## Mitochondrial-derived vesicles compared with their parental mitochondria in PINK1-knockout mouse brain

Brain mitochondria from mice lacking PINK1 were used in an in vitro budding assay. The released vesicles were purified on a sucrose gradient and compared with the parental mitochondrial preparation. PINK1 is a Parkinson's disease kinase that, together with Parkin, has been implicated in forming a subset of mitochondrial-derived vesicles under oxidative stress. In this study, however, vesicle proteomes from PINK1-knockout brain did not differ significantly from wild type, suggesting that PINK1-dependent vesicles are a small share of brain vesicles.

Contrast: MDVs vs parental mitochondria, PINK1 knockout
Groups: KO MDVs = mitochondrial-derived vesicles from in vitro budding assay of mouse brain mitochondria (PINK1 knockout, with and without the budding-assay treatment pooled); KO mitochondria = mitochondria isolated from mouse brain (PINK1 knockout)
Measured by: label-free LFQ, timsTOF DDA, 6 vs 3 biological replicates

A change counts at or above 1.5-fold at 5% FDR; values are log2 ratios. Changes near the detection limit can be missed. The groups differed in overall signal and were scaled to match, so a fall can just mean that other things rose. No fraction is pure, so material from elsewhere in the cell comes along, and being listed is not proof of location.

Of 434 proteins tested, 78 were higher and 89 lower in “KO MDVs” than in “KO mitochondria”.

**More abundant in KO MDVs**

| gene | protein id | name | log2 ratio |
| --- | --- | --- | --- |
| Cend1 | Q9JKC6 | Cell cycle exit and neuronal differentiation protein 1 | +4.9 |
| Timm10 | P62073 | Mitochondrial import inner membrane translocase subunit Tim10 | +4.3 |
| Hspe1 | Q64433 | 10 kDa heat shock protein, mitochondrial | +4.3 |
| Cox6b1 | P56391 | Cytochrome c oxidase subunit 6B1 | +4.2 |
| Atp5if1 | O35143 | ATPase inhibitor, mitochondrial | +4.1 |
| Atp5f1e | P56382 | ATP synthase F(1) complex subunit epsilon, mitochondrial | +4.0 |
| Cyb5a | P56395 | Cytochrome b5 | +3.7 |
| Timm9 | Q9WV98 | Mitochondrial import inner membrane translocase subunit Tim9 | +3.4 |
| Cox6c | Q9CPQ1 | Cytochrome c oxidase subunit 6C | +3.3 |
| Nono | Q99K48 | Non-POU domain-containing octamer-binding protein | +3.3 |
| Mtatp8 | P03930 | ATP synthase F(0) complex subunit 8 | +3.3 |
| Ndufs6 | P52503 | NADH dehydrogenase [ubiquinone] iron-sulfur protein 6, mitochondrial | +3.2 |
| Brsk1 | Q5RJI5 | Serine/threonine-protein kinase BRSK1 | +3.2 |
| H3c2 | P84228 | Histone H3.2 | +3.1 |
| Cox5b | P19536 | Cytochrome c oxidase subunit 5B, mitochondrial | +3.1 |
| Mrpl41 | Q9CQN7 | Large ribosomal subunit protein mL41 | +3.0 |
| Anxa3 | O35639 | Annexin A3 | +3.0 |
| Hnrnpu | Q8VEK3 | Heterogeneous nuclear ribonucleoprotein U | +3.0 |
| Lyrm4 | Q8K215 | LYR motif-containing protein 4 | +2.9 |
| Coa6 | Q8BGD8 | Cytochrome c oxidase assembly factor 6 homolog | +2.9 |
| Cotl1 | Q9CQI6 | Coactosin-like protein | +2.9 |
| Clu | Q06890 | Clusterin | +2.9 |
| Timm10b | Q9WV96 | Mitochondrial import inner membrane translocase subunit Tim10 B | +2.8 |
| H2ac13/Hist1h2ao/H2ac4/… | C0HKE6 | Histone H2A type 1-I | +2.7 |
| Clta | O08585 | Clathrin light chain A | +2.7 |
| Rpl13 | P47963 | Large ribosomal subunit protein eL13 | +2.7 |
| Bcan | Q61361 | Brevican core protein | +2.6 |
| Ndufa2 | Q9CQ75 | NADH dehydrogenase [ubiquinone] 1 alpha subcomplex subunit 2 | +2.6 |
| Lrp1 | Q91ZX7 | Prolow-density lipoprotein receptor-related protein 1 | +2.6 |
| Rps6 | P62754 | Small ribosomal subunit protein eS6 | +2.6 |
| Ndufb2 | Q9CPU2 | NADH dehydrogenase [ubiquinone] 1 beta subcomplex subunit 2, mitochondrial | +2.6 |
| Mrps22 | Q9CXW2 | Small ribosomal subunit protein mS22 | +2.5 |
| Mrpl12 | Q9DB15 | Large ribosomal subunit protein bL12m | +2.5 |
| Rps28 | P62858 | Small ribosomal subunit protein eS28 | +2.5 |
| Atp6v1f | Q9D1K2 | V-type proton ATPase subunit F | +2.4 |
| Rpl6 | P47911 | Large ribosomal subunit protein eL6 | +2.3 |
| Vgf | Q0VGU4 | Neurosecretory protein VGF | +2.3 |
| Cltb | Q6IRU5 | Clathrin light chain B | +2.2 |
| Stmn1 | P54227 | Stathmin | +2.1 |
| Iscu | Q9D7P6 | Iron-sulfur cluster assembly enzyme ISCU | +2.0 |
| Epdr1 | Q99M71 | Mammalian ependymin-related protein 1 | +2.0 |
| Dld | O08749 | Dihydrolipoyl dehydrogenase, mitochondrial | +2.0 |
| Ctsl | P06797 | Procathepsin L | +2.0 |
| Myl6 | Q60605 | Myosin light polypeptide 6 | +2.0 |
| Ppif | Q99KR7 | Peptidyl-prolyl cis-trans isomerase F, mitochondrial | +1.9 |
| Rps21 | Q9CQR2 | Small ribosomal subunit protein eS21 | +1.9 |
| Hspd1 | P63038 | 60 kDa heat shock protein, mitochondrial | +1.9 |
| Chchd3 | Q9CRB9 | MICOS complex subunit Mic19 | +1.9 |
| Ndufb7 | Q9CR61 | NADH dehydrogenase [ubiquinone] 1 beta subcomplex subunit 7 | +1.9 |
| Grpel1 | Q99LP6 | GrpE protein homolog 1, mitochondrial | +1.8 |
| Tpm3 | E9Q7Q3 | Tropomyosin 3, gamma | +1.7 |
| Uqcrh | P99028 | Cytochrome b-c1 complex subunit 6, mitochondrial | +1.7 |
| Ndufs5 | Q99LY9 | NADH dehydrogenase [ubiquinone] iron-sulfur protein 5 | +1.7 |
| Prkcsh | O08795 | Glucosidase 2 subunit beta | +1.7 |
| Got2 | P05202 | Aspartate aminotransferase, mitochondrial | +1.7 |
| Timm13 | P62075 | Mitochondrial import inner membrane translocase subunit Tim13 | +1.7 |
| Ndufs4 | Q9CXZ1 | NADH dehydrogenase [ubiquinone] iron-sulfur protein 4, mitochondrial | +1.7 |
| Ckmt1 | P30275 | Creatine kinase U-type, mitochondrial | +1.7 |
| Acot13 | Q9CQR4 | Acyl-coenzyme A thioesterase 13 | +1.7 |
| Rpl5 | P47962 | Large ribosomal subunit protein uL18 | +1.7 |
| C1qbp | Q8R5L1 | Complement component 1 Q subcomponent-binding protein, mitochondrial | +1.6 |
| Ndufb1 | P0DN34 | NADH dehydrogenase [ubiquinone] 1 beta subcomplex subunit 1 | +1.6 |
| Mdh2 | P08249 | Malate dehydrogenase, mitochondrial | +1.6 |
| Ndufab1 | Q9CR21 | Acyl carrier protein, mitochondrial | +1.5 |
| Atp5pf | P97450 | ATP synthase peripheral stalk subunit F6, mitochondrial | +1.4 |
| Rplp2 | P99027 | Large ribosomal subunit protein P2 | +1.4 |
| Atp5f1b | P56480 | ATP synthase F(1) complex catalytic subunit beta, mitochondrial | +1.3 |
| Prdx5 | P99029 | Peroxiredoxin-5, mitochondrial | +1.3 |
| Uqcrb | Q9D855 | Cytochrome b-c1 complex subunit 7 | +1.3 |
| Atp5me | Q06185 | ATP synthase F(0) complex subunit e, mitochondrial | +1.3 |
| Ndufv3 | Q3U422 | NADH:ubiquinone oxidoreductase core subunit V3 | +1.2 |
| Efhd2 | Q9D8Y0 | EF-hand domain-containing protein D2 | +1.2 |
| Slc6a11 | P31650 | Sodium- and chloride-dependent GABA transporter 3 | +1.1 |
| Cox5a | P12787 | Cytochrome c oxidase subunit 5A, mitochondrial | +1.1 |
| Prdx3 | P20108 | Thioredoxin-dependent peroxide reductase, mitochondrial | +1.1 |
| Ndufa7 | Q9Z1P6 | NADH dehydrogenase [ubiquinone] 1 alpha subcomplex subunit 7 | +0.9 |
| Atp5f1a | Q03265 | ATP synthase F(1) complex subunit alpha, mitochondrial | +0.9 |

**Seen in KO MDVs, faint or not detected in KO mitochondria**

| gene | accession | protein name | replicates detected |
| --- | --- | --- | --- |
| H1-3 | P43277 | Histone H1.3 | 5/6 |

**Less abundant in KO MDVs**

| gene | protein id | name | log2 ratio |
| --- | --- | --- | --- |
| Dnm1 | A0A0J9YUN4 | Dynamin-1 | -5.1 |
| Sptan1 | P16546 | Spectrin alpha chain, non-erythrocytic 1 | -4.9 |
| Atp6v0a1 | Q9Z1G4 | V-type proton ATPase 116 kDa subunit a 1 | -4.5 |
| Cnp | P16330 | 2',3'-cyclic-nucleotide 3'-phosphodiesterase | -4.0 |
| Cltc | Q68FD5 | Clathrin heavy chain 1 | -3.8 |
| Mtco2 | P00405 | Cytochrome c oxidase subunit 2 | -3.6 |
| Aak1 | Q3UHJ0 | AP2-associated protein kinase 1 | -3.4 |
| Pgam1 | Q9DBJ1 | Phosphoglycerate mutase 1 | -3.4 |
| Uchl1 | Q9R0P9 | Ubiquitin carboxyl-terminal hydrolase isozyme L1 | -3.4 |
| Camk2b | P28652 | Calcium/calmodulin-dependent protein kinase type II subunit beta | -3.4 |
| Bdh1 | Q80XN0 | D-beta-hydroxybutyrate dehydrogenase, mitochondrial | -3.3 |
| Rab3a | P63011 | Ras-related protein Rab-3A | -3.3 |
| Atp2b1 | G5E829 | Plasma membrane calcium-transporting ATPase 1 | -3.2 |
| Syt1 | P46096 | Synaptotagmin-1 | -3.2 |
| Pkm | P52480 | Pyruvate kinase PKM | -3.2 |
| Stxbp1 | O08599 | Syntaxin-binding protein 1 | -3.2 |
| Napb | P28663 | Beta-soluble NSF attachment protein | -3.1 |
| Atp2a2 | O55143 | Sarcoplasmic/endoplasmic reticulum calcium ATPase 2 | -3.1 |
| Ncam1 | A0A0A6YY91 | Neural cell adhesion molecule 1 | -3.1 |
| Hsp90aa1 | P07901 | Heat shock protein HSP 90-alpha | -3.1 |
| Map6 | Q7TSJ2 | Microtubule-associated protein 6 | -3.0 |
| Gnai2 | P08752 | Guanine nucleotide-binding protein G(i) subunit alpha-2 | -2.9 |
| Tubb5 | P99024 | Tubulin beta-5 chain | -2.9 |
| Mtx2 | O88441 | Metaxin-2 | -2.9 |
| Syn1 | O88935 | Synapsin-1 | -2.8 |
| Syn2 | Q64332 | Synapsin-2 | -2.7 |
| Sptbn1 | Q62261 | Spectrin beta chain, non-erythrocytic 1 | -2.6 |
| Septin11 | Q8C1B7 | Septin-11 | -2.6 |
| Napa | Q9DB05 | Alpha-soluble NSF attachment protein | -2.6 |
| Snap25 | P60879 | Synaptosomal-associated protein 25 | -2.6 |
| Nsf | P46460 | Vesicle-fusing ATPase | -2.5 |
| Pgk1 | P09411 | Phosphoglycerate kinase 1 | -2.5 |
| Dpysl3 | Q62188 | Dihydropyrimidinase-related protein 3 | -2.5 |
| Gapdh | P16858 | Glyceraldehyde-3-phosphate dehydrogenase | -2.5 |
| Aldoa | P05064 | Fructose-bisphosphate aldolase A | -2.4 |
| Slc25a12 | Q8BH59 | Electrogenic aspartate/glutamate antiporter SLC25A12, mitochondrial | -2.4 |
| Sh3gl2 | Q62420 | Endophilin-A1 | -2.4 |
| Mdh1 | P14152 | Malate dehydrogenase, cytoplasmic | -2.3 |
| Prdx6 | O08709 | Peroxiredoxin-6 | -2.3 |
| Camk2a | P11798 | Calcium/calmodulin-dependent protein kinase type II subunit alpha | -2.3 |
| Etfa | Q99LC5 | Electron transfer flavoprotein subunit alpha, mitochondrial | -2.2 |
| Gstm1 | P10649 | Glutathione S-transferase Mu 1 | -2.2 |
| Nptn | P97300 | Neuroplastin | -2.2 |
| Cycs | P62897 | Cytochrome c, somatic | -2.2 |
| Gnb2 | P62880 | Guanine nucleotide-binding protein G(I)/G(S)/G(T) subunit beta-2 | -2.2 |
| Pc | Q05920 | Pyruvate carboxylase, mitochondrial | -2.1 |
| Aldh2 | P47738 | Aldehyde dehydrogenase, mitochondrial | -2.1 |
| Tuba1b | P05213 | Tubulin alpha-1B chain | -2.1 |
| Slc12a5 | Q91V14 | Solute carrier family 12 member 5 | -2.1 |
| Atp2b2 | S4R1C4 | Calcium-transporting ATPase | -2.1 |
| Aldh6a1 | Q9EQ20 | Methylmalonate-semialdehyde/malonate-semialdehyde dehydrogenase [acylating], mitochondrial | -2.1 |
| Igsf8 | Q8R366 | Immunoglobulin superfamily member 8 | -2.0 |
| Eef2 | P58252 | Elongation factor 2 | -2.0 |
| Gap43 | P06837 | Neuromodulin | -1.9 |
| Pebp1 | P70296 | Phosphatidylethanolamine-binding protein 1 | -1.9 |
| Eci1 | P42125 | Enoyl-CoA delta isomerase 1, mitochondrial | -1.9 |
| Ckb | Q04447 | Creatine kinase B-type | -1.9 |
| Gnb1 | P62874 | Guanine nucleotide-binding protein G(I)/G(S)/G(T) subunit beta-1 | -1.8 |
| Hsp90ab1 | P11499 | Heat shock protein HSP 90-beta | -1.8 |
| Cap1 | P40124 | Adenylyl cyclase-associated protein 1 | -1.8 |
| Idh3g | P70404 | Isocitrate dehydrogenase [NAD] subunit gamma 1, mitochondrial | -1.8 |
| Ywhae | P62259 | 14-3-3 protein epsilon | -1.7 |
| Ogdhl | B2RXT3 | 2-oxoglutarate dehydrogenase-like, mitochondrial | -1.7 |
| Pccb | Q99MN9 | Propionyl-CoA carboxylase beta chain, mitochondrial | -1.7 |
| Tubb4b | P68372 | Tubulin beta-4B chain | -1.6 |
| Atp1b2 | P14231 | Sodium/potassium-transporting ATPase subunit beta-2 | -1.6 |
| Epb41l3 | Q9WV92 | Band 4.1-like protein 3 | -1.6 |
| Ywhaz | P63101 | 14-3-3 protein zeta/delta | -1.6 |
| Atp1a3 | Q6PIC6 | Sodium/potassium-transporting ATPase subunit alpha-3 | -1.6 |
| Tubb2a | Q7TMM9 | Tubulin beta-2A chain | -1.6 |
| Ap2b1 | Q9DBG3 | AP-2 complex subunit beta | -1.5 |
| Ogdh | Q60597 | 2-oxoglutarate dehydrogenase complex component E1 | -1.5 |
| Eno2 | P17183 | Gamma-enolase | -1.4 |
| Slc25a11 | Q9CR62 | Mitochondrial 2-oxoglutarate/malate carrier protein | -1.4 |
| Gnao1 | P18872 | Guanine nucleotide-binding protein G(o) subunit alpha | -1.4 |
| Tubb4a | Q9D6F9 | Tubulin beta-4A chain | -1.4 |
| Stx1b | P61264 | Syntaxin-1B | -1.4 |
| Aldoc | P05063 | Fructose-bisphosphate aldolase C | -1.4 |
| Glud1 | P26443 | Glutamate dehydrogenase 1, mitochondrial | -1.3 |
| Ndufs2 | Q91WD5 | NADH dehydrogenase [ubiquinone] iron-sulfur protein 2, mitochondrial | -1.3 |
| Idh3b | Q91VA7 | Isocitrate dehydrogenase | -1.3 |
| Slc1a2 | P43006 | Excitatory amino acid transporter 2 | -1.2 |
| Gpd2 | Q64521 | Glycerol-3-phosphate dehydrogenase, mitochondrial | -1.2 |
| Oxct1 | Q9D0K2 | Succinyl-CoA:3-ketoacid coenzyme A transferase 1, mitochondrial | -1.2 |
| Dlat | Q8BMF4 | Dihydrolipoyllysine-residue acetyltransferase component of pyruvate dehydrogenase complex, mitochondrial | -1.1 |
| Glul | P15105 | Glutamine synthetase | -1.1 |
| Hk1 | P17710 | Hexokinase-1 | -1.1 |
| Dpysl2 | O08553 | Dihydropyrimidinase-related protein 2 | -1.1 |
| Atp1a1 | Q8VDN2 | Sodium/potassium-transporting ATPase subunit alpha-1 | -1.0 |

Small TIM chaperones (Tim9, Tim10, Tim10b) and respiratory subunits such as COX6B1, COX6C, COX5B and NDUFS6 are higher in the vesicles, as is the mitochondrially encoded ATP8. In contrast, the complex IV core subunit COX2 is lower, consistent with selective packaging of parts of complexes. Synaptic and cytoskeletal contaminants of crude brain mitochondria are depleted, while histones and cytosolic ribosomal proteins rise, probably as co-sedimenting material.